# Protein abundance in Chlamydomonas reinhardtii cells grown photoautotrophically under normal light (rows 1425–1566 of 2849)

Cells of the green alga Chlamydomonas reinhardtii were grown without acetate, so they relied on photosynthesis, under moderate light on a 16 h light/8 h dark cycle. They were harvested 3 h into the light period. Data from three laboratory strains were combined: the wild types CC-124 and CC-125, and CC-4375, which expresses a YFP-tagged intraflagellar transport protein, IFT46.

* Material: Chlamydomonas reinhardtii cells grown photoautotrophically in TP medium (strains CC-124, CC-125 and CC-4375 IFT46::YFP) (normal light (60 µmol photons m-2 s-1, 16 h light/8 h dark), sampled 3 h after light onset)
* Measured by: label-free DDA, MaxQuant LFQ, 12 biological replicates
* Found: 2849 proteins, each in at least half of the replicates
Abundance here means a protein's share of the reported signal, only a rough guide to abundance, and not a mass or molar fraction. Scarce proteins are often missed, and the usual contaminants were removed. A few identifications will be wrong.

(1 of 1) K03241 - translation initiation factor eIF-2B subunit gamma (EIF2B3) (CHLRE_03g207825v5): 54 ppm; //unknown protein// (CHLRE_12g534250v5): 54 ppm; PentatricoPeptide Repeat protein (PPR13): 54 ppm; (1 of 1) K02951 - small subunit ribosomal protein S12e (RP-S12e, RPS12) (CHLRE_04g214503v5): 53 ppm; (1 of 1) K01354 - oligopeptidase B (ptrB) (CHLRE_17g697650v5): 53 ppm; (1 of 1) K01256 - aminopeptidase N (pepN) (CHLRE_17g736650v5): 53 ppm; Prefoldin alpha subunit___(1 of 1) K04797 - prefoldin alpha subunit (pfdA, PFDN5) (PFD5): 53 ppm, seen in 11 of 12; (1 of 1) 1.3.8.4 - Isovaleryl-CoA dehydrogenase (CHLRE_06g296400v5): 53 ppm.
(1 of 1) K07870 - Ras homolog gene family, member T1 (RHOT1, ARHT1) (CHLRE_08g375200v5): 53 ppm; (1 of 5) 3.2.1.3 - Glucan 1,4-alpha-glucosidase / Lysosomal alpha-glucosidase (CHLRE_09g415600v5): 53 ppm; Plastid terminal oxidase___(1 of 2) K17893 - ubiquinol oxidase (AOX1, AOX2) (PTOX2): 53 ppm; Chloroplast SRP Receptor___(1 of 1) K03110 - fused signal recognition particle receptor (ftsY) (FTSY): 53 ppm; (1 of 1) 3.2.1.114 - Mannosyl-oligosaccharide 1,3-1,6-alpha-mannosidase / Mannosidase II (CHLRE_10g437950v5): 53 ppm; (1 of 1) PTHR13516 - RIBONUCLEASE P SUBUNIT P25 (CHLRE_09g409500v5): 53 ppm, seen in 10 of 12; alpha-1,4-glucanotransferase___(1 of 1) PTHR32518:SF3 - 4-ALPHA-GLUCANOTRANSFERASE DPE2 (DPE2): 53 ppm; Putative Inositol-phosphate phosphatase___(1 of 1) 3.1.3.15 - Histidinol-phosphatase (CPLD4): 53 ppm.
Nucleoredoxin___(1 of 3) K17609 - nucleoredoxin (NRX2): 53 ppm; (1 of 1) PTHR10926//PTHR10926:SF0 - CELL CYCLE CONTROL PROTEIN 50 // PROTEIN CHAT-1, ISOFORM A (CHLRE_06g278300v5): 53 ppm, seen in 9 of 12; Conserved in the Plant Lineage and Diatoms (CPLD7): 53 ppm; Mitochondrial substrate carrier protein___(1 of 2) PTHR24089//PTHR24089:SF45 - FAMILY NOT NAMED // S-ADENOSYLMETHIONINE MITOCHONDRIAL CARRIER PROTEIN (MPC1): 53 ppm, seen in 11 of 12; Nuclear pre-mRNA splicing factor and U1 snRNP Component___(1 of 1) K13217 - pre-mRNA-processing factor 39 (PRPF39, PRP39) (CHLRE_16g670300v5): 53 ppm; conserved protein related to nucleoside diphosphate sugar epimerase___(1 of 3) PTHR15020//PTHR15020:SF11 - FLAVIN REDUCTASE-RELATED // UPF0659 PROTEIN YMR090W (CGLD13): 53 ppm; //unknown protein// (CHLRE_12g527550v5): 53 ppm; (1 of 12) PF09273 - Rubisco LSMT substrate-binding (Rubis-subs-bind) (CHLRE_09g388500v5): 53 ppm.
Low-affinity phosphate transporter___(1 of 1) K14430 - phosphate transporter (PHO87_91) (PTC1): 53 ppm; ER-located HSP110/SSE-like protein___(1 of 1) K09486 - hypoxia up-regulated 1 (HYOU1) (HSP70G): 53 ppm; (1 of 4) PF00207 - Alpha-2-macroglobulin family (A2M) (CHLRE_16g677205v5): 53 ppm; (1 of 37) 3.4.24.38 - Gametolysin / Lysin (CHLRE_17g718468v5): 52 ppm; Glutamyl-tRNA reductase___(1 of 1) 1.2.1.70 - Glutamyl-tRNA reductase (HEMA1): 52 ppm; Tyrosyl-tRNA synthetase___(1 of 1) PTHR11766:SF0 - TYROSINE--TRNA LIGASE, MITOCHONDRIAL (TSY1): 52 ppm; (1 of 1) K08681 - 5-phosphate synthase pdxT subunit (pdxT, pdx2) (CHLRE_03g167051v5): 52 ppm; HIS6: 52 ppm.
Histone deacetylase___(1 of 1) K11644 - paired amphipathic helix protein Sin3a (SIN3A) (HDA16): 52 ppm; Flagellar Associated Protein 356___(1 of 268) PTHR23257 - SERINE-THREONINE PROTEIN KINASE (FAP356): 52 ppm; (1 of 1) PTHR13856 - VHS DOMAIN CONTAINING PROTEIN FAMILY (CHLRE_06g292000v5): 52 ppm; Cobalamin adenosyltransferase___(1 of 1) 2.5.1.17 - Cob(I)yrinic acid a,c-diamide adenosyltransferase / Cob(I)alamin adenosyltransferase (FAP23): 52 ppm, seen in 6 of 12; Cytochrome b5 flavohemoprotein___(1 of 4) PTHR19359 - CYTOCHROME B5 (CYB1): 52 ppm, seen in 9 of 12; Prefoldin molecular chaperone, subunit 3___(1 of 1) PTHR12409 - PREFOLDIN SUBUNIT 3 (PFD1): 52 ppm, seen in 11 of 12; Allantoinase___(1 of 1) 3.5.2.5 - Allantoinase (DAL1): 52 ppm; Isoamylase, starch debranching enzyme___(1 of 1) PTHR10357:SF74 - ISOAMYLASE 3, CHLOROPLASTIC (ISA3): 52 ppm.
ABC transporter, multidrug resistance associated protein___(1 of 13) 3.6.3.44 - Xenobiotic-transporting ATPase / Steroid-transporting ATPase (MRP2): 52 ppm; Vacuolar ATP synthase subunit A___(1 of 3) K02154 - V-type H+-transporting ATPase subunit a (ATPeV0A, ATP6N) (ATPVA3): 51 ppm; Eukaryotic translation initiation factor 6___(1 of 1) K03264 - translation initiation factor 6 (EIF6) (EIF6): 51 ppm; Zeaxanthin epoxidase___(1 of 1) K09838 - zeaxanthin epoxidase (ZEP, ABA1) (ZEP1): 51 ppm; Uncharacterized protein (CHLRE_06g278221v5): 51 ppm; Found in Chlamydomonas, Volvox and Micromonas but not strongly conserved elsewhere___(1 of 5) PF03992 - Antibiotic biosynthesis monooxygenase (ABM) (CHLRE_03g196550v5): 51 ppm, seen in 11 of 12; CCP2: 51 ppm, seen in 11 of 12; Short-chain dehydrogenase/reductase___(1 of 8) 1.1.1.1 - Alcohol dehydrogenase / Aldehyde reductase (CHLRE_01g028600v5): 51 ppm.
HIS4: 51 ppm, seen in 9 of 12; Possible 3-hydroxyacid dehydrogenase___(1 of 6) PTHR22981 - 3-HYDROXYISOBUTYRATE DEHYDROGENASE-RELATED (CHLRE_16g684350v5): 51 ppm; Phosphoinositide phosphatase___(1 of 1) PTHR11200:SF170 - PHOSPHOINOSITIDE PHOSPHATASE SAC1 (TEF21): 51 ppm; (1 of 1) 4.2.1.109 - Methylthioribulose 1-phosphate dehydratase / 1-PMT-ribulose dehydratase (CHLRE_01g016528v5): 51 ppm; Aquaporin___(1 of 2) PTHR19139:SF180 - AQUAPORIN-1 (MIP1): 51 ppm, seen in 10 of 12; Translation initiation factor SUI1 family protein___(1 of 1) PTHR12789 - DENSITY-REGULATED PROTEIN HOMOLOG (SUI1B): 51 ppm; (1 of 1) 1.1.1.307 - D-xylose reductase (CHLRE_16g684750v5): 51 ppm; //unknown protein// (CHLRE_01g043450v5): 51 ppm.
Glutathione reductase___(1 of 2) 1.8.1.7 - Glutathione-disulfide reductase / NADPH:oxidized-glutathione oxidoreductase (GSR1): 51 ppm; (1 of 1) PF05673 - Protein of unknown function (DUF815) (DUF815) (CHLRE_03g167250v5): 51 ppm; (1 of 5) PTHR24349:SF84 - CALCIUM-DEPENDENT PROTEIN KINASE 13 (CHLRE_13g571700v5): 51 ppm; Eukaryotic translation initiation factor 5___(1 of 1) K03262 - translation initiation factor 5 (EIF5) (EIF5B2): 51 ppm; Mitochondrial cardiolipin hydrolase (CHLREDRAFT_190403): 51 ppm; conserved protein (CGLD6): 51 ppm; //unknown protein// (CHLRE_16g684150v5): 51 ppm; (1 of 1) PTHR10108//PTHR10108:SF924 - METHYLTRANSFERASE // SUBFAMILY NOT NAMED (CHLRE_11g467612v5): 50 ppm, seen in 7 of 12.
//unknown protein// (CHLRE_16g676550v5): 50 ppm; (1 of 1) K01074 - palmitoyl-protein thioesterase (PPT) (CHLRE_16g678213v5): 50 ppm; peptidyl-prolyl cis-trans isomerase, FKBP-type___(1 of 1) PTHR10516:SF323 - PEPTIDYL-PROLYL CIS-TRANS ISOMERASE FKBP16-4, CHLOROPLASTIC (FKB16-4): 50 ppm, seen in 9 of 12; ATP citrate lyase, subunit A___(1 of 2) 2.3.3.8 - ATP citrate synthase / Citric cleavage enzyme (ACLA1): 50 ppm, seen in 11 of 12; Mitochondrial cytochrome c oxidase 12 kDa subunit (COX13): 50 ppm; NimA-related protein kinase___(1 of 1) PTHR24361//PTHR24361:SF311 - MITOGEN-ACTIVATED KINASE KINASE KINASE // SUBFAMILY NOT NAMED (CNK4): 50 ppm; //unknown protein// (CHLRE_12g498950v5): 50 ppm; Type III polyketide synthase___(1 of 3) K15397 - 3-ketoacyl-CoA synthase (KCS) (PKS3): 50 ppm.
Flagellar outer arm dynein heavy chain beta___(1 of 2) PTHR10676//PTHR10676:SF36 - DYNEIN HEAVY CHAIN FAMILY PROTEIN // SUBFAMILY NOT NAMED (DHC14): 50 ppm; Myosin heavy chain, class XI___(1 of 1) PTHR13140//PTHR13140:SF304 - MYOSIN // MYOSIN IA HEAVY CHAIN-RELATED (MYO1): 50 ppm; Glucokinase___(1 of 1) 2.7.1.2 - Glucokinase / Glucose kinase (GLK1): 50 ppm; (1 of 1) PTHR22767//PTHR22767:SF2 - N-TERMINAL ACETLYTRANSFERASE-RELATED // NAT1 (CHLRE_06g278225v5): 50 ppm; Acetylornithine deacetylase___(1 of 1) 3.5.1.16 - Acetylornithine deacetylase / N-acetylornithinase (AOD1): 49 ppm; trigalactosyldiacylglycerol 2___(1 of 2) PF02470 - MlaD protein (MlaD) (TGD2): 49 ppm; Gamma-glutamylcysteine synthetase___(1 of 1) 6.3.2.2 - Glutamate--cysteine ligase / Gamma-glutamylcysteine synthetase (GSH1): 49 ppm; Alpha2-Adaptin___(1 of 1) K11824 - AP-2 complex subunit alpha (AP2A) (AP2A1): 49 ppm.
Uncharacterized protein (CHLRE_09g408851v5): 49 ppm; (1 of 90) PF00076 - RNA recognition motif. (a.k.a. RRM, RBD, or RNP domain) (RRM_1) (CHLRE_12g546700v5): 49 ppm; Threonine deaminase___(1 of 1) K01754 - threonine dehydratase (E4.3.1.19, ilvA, tdcB) (THD1): 49 ppm; Histone-lysine N-methyltransferase___(1 of 21) PTHR12197 - SET AND MYND DOMAIN CONTAINING (HLM25): 49 ppm; (1 of 1) K14833 - nucleolar complex protein 2 (NOC2) (CHLRE_09g391652v5): 49 ppm; DNA-directed RNA polymerase subunit beta N-terminal section (rpoB1): 49 ppm; Uroporphyrinogen decarboxylase (CHLRE_02g076300v5): 49 ppm, seen in 11 of 12; (1 of 1) PTHR37764:SF1 - MOG1/PSBP/DUF1795-LIKE PHOTOSYSTEM II REACTION CENTER PSBP FAMILY PROTEIN (CHLRE_13g564050v5): 49 ppm.
(1 of 3) PF00790 - VHS domain (VHS) (CHLRE_13g585100v5): 49 ppm, seen in 11 of 12; (1 of 2) PF13806 - Rieske-like [2Fe-2S] domain (Rieske_2) (CHLRE_09g395650v5): 49 ppm; Bicarbonate ABC transporter___(1 of 13) 3.6.3.44 - Xenobiotic-transporting ATPase / Steroid-transporting ATPase (HLA3): 49 ppm, seen in 11 of 12; CPLD55: 49 ppm, seen in 11 of 12; (1 of 2) K14411 - RNA-binding protein Musashi (MSI) (CHLRE_07g330300v5): 49 ppm; SOUL heme-binding protein___(1 of 2) PTHR11220//PTHR11220:SF35 - HEME-BINDING PROTEIN-RELATED // SOUL HEME-BINDING PROTEIN (SOUL3): 49 ppm; Pyruvate kinase___(1 of 2) PTHR11817//PTHR11817:SF3 - PYRUVATE KINASE // PYRUVATE KINASE (PYK4): 49 ppm; Photosystem I assembly protein Ycf3 (ycf3): 49 ppm.
//unknown protein// (CHLRE_03g144647v5): 49 ppm, seen in 10 of 12; SurE-like phosphatase/nucleotidase___(1 of 1) PTHR30457:SF0 - 5/3-NUCLEOTIDASE SURE (CHLRE_10g436500v5): 49 ppm; isoleucine--tRNA ligase (CHLRE_16g689871v5): 49 ppm; conserved expressed protein with hydrolase motif___(1 of 2) PTHR18901//PTHR18901:SF9 - 2-DEOXYGLUCOSE-6-PHOSPHATE PHOSPHATASE 2 // SUBFAMILY NOT NAMED (CPLD2): 48 ppm; Methionine aminopeptidase___(1 of 1) PTHR10804:SF13 - METHIONINE AMINOPEPTIDASE 1 (MAP1A): 48 ppm, seen in 9 of 12; Conserved in the Plant Lineage and Diatoms___(1 of 10) 2.7.4.3 - Adenylate kinase / Myokinase (CPLD12): 48 ppm; Exportin 1 related protein___(1 of 1) K14290 - exportin-1 (XPO1, CRM1) (CHLRE_03g146487v5): 48 ppm; Subunit of Retromer complex___(1 of 1) K18466 - vacuolar protein sorting-associated protein 26 (VPS26) (VPS26): 48 ppm.
(1 of 1) PTHR23346//PTHR23346:SF7 - TRANSLATIONAL ACTIVATOR GCN1-RELATED // TRANSLATIONAL ACTIVATOR GCN1 (CHLRE_01g015600v5): 48 ppm; (1 of 2) K01515 - ADP-ribose pyrophosphatase (nudF) (CHLRE_16g658075v5): 48 ppm; (1 of 1) 3.7.1.5 - Acylpyruvate hydrolase (CHLRE_12g549450v5): 48 ppm, seen in 11 of 12; DNA-directed RNA polymerase subunit beta' N-terminal section (rpoC1A): 48 ppm; //unknown protein// (CHLRE_09g387949v5): 48 ppm, seen in 9 of 12; (1 of 1) 1.1.1.272 - D-2-hydroxyacid dehydrogenase (NADP(+)) (CHLRE_16g689700v5): 48 ppm, seen in 11 of 12; (1 of 2) PTHR13748//PTHR13748:SF45 - COBW-RELATED // SUBFAMILY NOT NAMED (CHLRE_16g684650v5): 48 ppm, seen in 10 of 12; (1 of 1) PTHR12681 - ZINC FINGER-CONTAINING PROTEIN P48ZNF (CHLRE_01g014050v5): 48 ppm.
Glutathione peroxidase-like peroxiredoxin GPX5 (GPX5): 48 ppm; High mobility group protein___(1 of 5) PTHR13711 - SWI/SNF-RELATED CHROMATIN BINDING PROTEIN (CHLRE_11g480950v5): 48 ppm, seen in 8 of 12; (1 of 2) K15631 - molybdenum cofactor sulfurtransferase (ABA3) (CHLRE_02g142351v5): 48 ppm; Kinesin-like protein FLA10 (FLA10): 48 ppm; Protein tyrosine kinase___(1 of 26) KOG1187 - Serine/threonine protein kinase (CHLRE_02g117050v5): 48 ppm; Nucleoredoxin___(1 of 3) K17609 - nucleoredoxin (NRX1): 48 ppm; (1 of 1) PTHR23305//PTHR23305:SF7 - GTP-BINDING PROTEIN-RELATED // SUBFAMILY NOT NAMED (CHLRE_02g083600v5): 48 ppm, seen in 10 of 12; DLA3: 48 ppm.
(1 of 1) PF01753//PF07719 - MYND finger (zf-MYND) // Tetratricopeptide repeat (TPR_2) (CHLRE_06g296500v5): 47 ppm; Uncharacterized protein (CHLRE_08g380201v5): 47 ppm; DnaJ-like protein___(1 of 1) PF00226//PF14308 - DnaJ domain (DnaJ) // X-domain of DnaJ-containing (DnaJ-X) (DNJ6): 47 ppm, seen in 11 of 12; Small ubiquitin-like modifier (SUMO)___(1 of 3) K12160 - small ubiquitin-related modifier (SUMO, SMT3) (SUM3): 47 ppm, seen in 10 of 12; (1 of 3) PTHR12136 - STEROIDOGENIC ACUTE REGULATORY PROTEIN STAR (CHLRE_17g745697v5): 47 ppm; phosphoglucan water dikinase___(1 of 1) K15535 - phosphoglucan, water dikinase (PWD) (PWD1): 47 ppm; Glutathione S-transferase-related protein___(1 of 1) 5.3.99.3 - Prostaglandin-E synthase / Prostaglandin-H(2) E-isomerase (TEF18): 47 ppm; Acetylornithine aminotransferase___(1 of 1) 2.6.1.11 - Acetylornithine transaminase / Succinylornithine aminotransferase (ARG9): 47 ppm.
//unknown protein// (CHLRE_16g649350v5): 47 ppm; (1 of 1) 3.6.4.8 - Proteasome ATPase / RP triple-A protein (CHLRE_09g402450v5): 47 ppm; NIC2: 47 ppm; Pherophorin-like Flagellar Associated Protein 150___(1 of 70) PF12499 - Pherophorin (DUF3707) (FAP150): 47 ppm, seen in 6 of 12; Delta-9 desaturase___(1 of 2) K00507 - stearoyl-CoA desaturase (delta-9 desaturase) (SCD, desC) (FAD5A): 47 ppm, seen in 10 of 12; Intraflagellar transport protein 74 (IFT74): 47 ppm; Serine carboxypeptidase___(1 of 3) K09645 - vitellogenic carboxypeptidase-like protein (SCLP50): 47 ppm; (1 of 2) 1.6.2.4 - NADPH--hemoprotein reductase / TPNH-cytochrome c reductase (CHLRE_16g683550v5): 47 ppm.
Trryptophanyl-tRNA synthetase___(1 of 1) PTHR10055:SF1 - TRYPTOPHAN--TRNA LIGASE, CYTOPLASMIC (TSW1): 47 ppm; Thioredoxin-like protein similar to Arabidopsis HCF164___(1 of 1) PTHR10438:SF272 - THIOREDOXIN-LIKE PROTEIN HCF164, CHLOROPLASTIC (CCS5): 46 ppm; Parkin Co-Regulated Gene Protein___(1 of 1) PTHR21207//PTHR21207:SF2 - PARKIN COREGULATED GENE PROTEIN PARK2 COREGULATED // PARKIN COREGULATED GENE PROTEIN (Cre02.g113400.t1.2): 46 ppm, seen in 11 of 12; (1 of 546) 2.7.11.1 - Non-specific serine/threonine protein kinase / Threonine-specific protein kinase (CHLRE_10g455000v5): 46 ppm; Gamma-glutamyl hydrolase___(1 of 2) 3.4.19.9 - Gamma-glutamyl hydrolase / Pteroyl-poly-alpha-glutamate hydrolase (GGH2): 46 ppm, seen in 9 of 12; Small nuclear ribonucleoprotein SmG___(1 of 1) K11099 - small nuclear ribonucleoprotein G (SNRPG, SMG) (SMP2): 46 ppm, seen in 9 of 12.